MAGT1, Dolichyl-diphosphooligosaccharide--protein glycosyltransferase subunit MAGT1 in Gallus gallus

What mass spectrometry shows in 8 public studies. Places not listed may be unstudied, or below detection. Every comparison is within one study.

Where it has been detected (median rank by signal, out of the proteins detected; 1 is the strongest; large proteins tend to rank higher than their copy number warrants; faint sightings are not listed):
- chondrogenic micromass culture [no. 1000 of 5900 (1 study)]
- liver [no. 1400 of 5300 (1 study)]
- embryonic fibroblasts [no. 1000 of 2300 (1 study)]
- DF-1 cells [no. 1400 of 2800 (1 study)]
- midbrain [no. 2100 of 5800 (1 study)]
- bursa of Fabricius (Gallus gallus with Reticuloendotheliosis virus) [no. 2500 of 5600 (1 study)]
- DF-1 cells (Gallus gallus with Infectious bursal disease virus) [no. 2000 of 2900 (1 study)]
- DT40 cells [no. 3000 of 6100 (1 study)]

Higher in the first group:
- day 15 vs day 1 of chondrogenic culture, in chondrogenic micromass cultures from chicken embryonic limb bud chondroprogenitor cells: 1.6x (n=3)
- day 6 vs day 1 of chondrogenic culture, in chondrogenic micromass cultures from chicken embryonic limb bud chondroprogenitor cells: 1.6x (n=3)

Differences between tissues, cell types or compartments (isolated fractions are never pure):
- migrasomes (collagen) vs cell body, in Gallus gallus embryo cells: 4.7x higher (n=3)
- migrasomes (trypsin) vs cell body, in Gallus gallus embryo cells: 3.4x higher (n=2)